Transcription factor A, mitochondrial (Tfam) in Rattus norvegicus [Q91ZW1]

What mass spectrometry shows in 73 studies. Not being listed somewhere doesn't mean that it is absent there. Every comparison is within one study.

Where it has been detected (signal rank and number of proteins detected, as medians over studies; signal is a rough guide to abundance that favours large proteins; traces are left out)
  submandibular gland [#230 of 4700 (1 study)]
  heart left ventricle [#510 of 3400 (3 studies, 430 to 1100)]
  INS-1 832/13 cells [#550 of 3200 (1 study)]
  ependymal cells [#350 of 1100 (1 study)]
  kidney tubules [#900 of 5900 (1 study)]
  heart [#750 of 4100 (10 studies, middle half 590 to 960)]
  INS-1E cells [#980 of 6300 (2 studies, 810 to 1200)]
  cardiomyocytes [#850 of 4000 (3 studies, 780 to 1300)]
  INS-1 cells [#970 of 5000 (1 study)]
  glomerulus [#1100 of 6200 (1 study)]
  atrial cardiomyocytes [#980 of 4400 (1 study)]
  cerebellum molecular layer [#1100 of 5100 (1 study)]
  lateral septum [#960 of 3800 (1 study)]
  neurointermediate lobe of pituitary [#1400 of 7400 (2 studies, 1100 to 1600)]
  heart primordium [#1400 of 7200 (1 study)]
  nucleus accumbens [#1400 of 5900 (2 studies, 1000 to 1700)]
  medial prefrontal cortex [#1200 of 4500 (1 study)]
  heart ventricle [#880 of 2100 (1 study)]
  primitive heart tube [#1700 of 7100 (1 study)]
  cerebellar white matter [#1400 of 4900 (1 study)]
  left ventricle [#1500 of 5400 (1 study)]
  kidney [#1600 of 5100 (5 studies, 1300 to 2300)]
  bone marrow mesenchymal stromal cells [#1900 of 7300 (1 study)]
  muscle [#890 of 1400 (1 study)]
  cerebral cortex [#1500 of 3900 (1 study)]
  liver [#1500 of 3500 (10 studies, middle half 1300 to 1600)]
  right ventricle [#1900 of 5300 (1 study)]
  spleen [#1300 of 2600 (1 study)]
  frontal cortex [#2000 of 5800 (2 studies, 1700 to 2200)]
  oligodendrocyte precursor cells [#1600 of 3400 (1 study)]
  right atrium [#2100 of 5700 (1 study)]
  hippocampus [#1900 of 4600 (8 studies, middle half 1700 to 2000)]
  medial amygdala [#1900 of 4500 (1 study)]
  left atrium [#2200 of 5600 (1 study)]
  primary hepatocytes [#1300 of 2200 (1 study)]
  skeletal muscle [#1500 of 2600 (2 studies, 900 to 2100)]
  cortical neurons [#2000 of 4700 (1 study)]
  brain [#1800 of 3300 (5 studies, 1600 to 2700)]
  spinal cord [#2500 of 6200 (3 studies, 1900 to 2500)]
  cultured neuronal cells [#2600 of 6300 (1 study)]
  Sertoli cells [#2200 of 4400 (1 study)]
  neocortex [#1900 of 3300 (1 study)]
  RCS cells [#2000 of 3400 (1 study)]
  thymus [#2200 of 3800 (1 study)]
  PC12 cells [#2300 of 3600 (1 study)]
  spermatocytes [#2900 of 4300 (1 study)]
  spermatids [#2900 of 4200 (1 study)]

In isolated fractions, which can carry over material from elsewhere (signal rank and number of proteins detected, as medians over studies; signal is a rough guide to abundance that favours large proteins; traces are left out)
  INS-1E cells, membranes [#560 of 9300 (1 study)]
  right ventricle, mitochondria [#330 of 2500 (1 study)]
  INS-1E cells, nucleus [#880 of 9300 (1 study)]
  hippocampus, synaptoneurosomes [#800 of 3800 (1 study)]
  frontal cortex, synaptosomes [#1100 of 6700 (1 study)]

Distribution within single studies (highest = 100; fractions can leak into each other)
  heart 100, liver 54, skeletal muscle 50, kidney 31, down to testis 8
  kidney 100, skeletal muscle 91, lung 39, testis 28
  fractions of INS-1E cells: membranes 100, nucleus 91, whole 40, cytoplasm 1

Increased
  angiotumoroid (tumor cells plus microvascular fragments) vs microvascular fragment spheroid, in angiotumoroids of primary rat breast tumor cells co-cultured with adipose-derived microvascular fragments in low-attachment culture vs spheroids of rat adipose-derived microvascular fragments grown in low-attachment culture: 1.7× (n=4)
  thapsigargin 200 nM (16 h) vs untreated, in rat INS-1E insulinoma cells: 2.9× (n=2)
  thapsigargin 200 nM (24 h) vs untreated, in rat INS-1E insulinoma cells: 2.9× (n=2)
  7-day myotubes vs undifferentiated myoblasts, in membrane-enriched fraction of rat L6 myoblast cell line differentiated into myotubes: 1.7× (n=3)

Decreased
  pregnancy (day 18 of gestation) vs non-pregnant, in liver of adult female Wistar rats: 1.5× (n=7)

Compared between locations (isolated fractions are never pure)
  defect callus with scaffold vs contralateral bone, diabetic rats, 21 days, in femoral bone tissue of rats: 2.2× higher (n=4)
  cytoplasm vs total lysate, in Rattus norvegicus INS-1E cells: 36× lower (n=3)
  membrane fraction vs total lysate, in Rattus norvegicus INS-1E cells: 2× higher (n=3)
  nucleus vs total lysate, in Rattus norvegicus INS-1E cells: 2× higher (n=3)
  kidney vs lung, in Rattus norvegicus: 2.6× higher (n=8, technical repeats)
  left atrium vs left ventricle, in heart tissue of rats: 1.7× lower (n=3)
  liver vs brain, in Rattus norvegicus: 2.1× higher (n=8, technical repeats)
  lung vs kidney, in Rattus norvegicus: 2.7× lower (n=4)
  skeletal muscle vs liver, both fresh frozen, in Rattus norvegicus: 1.8× higher (n=4)
  testis vs liver, both fresh frozen, in Rattus norvegicus: 2.6× lower (n=4)
  testis vs kidney, in Rattus norvegicus: 3.4× lower (n=4)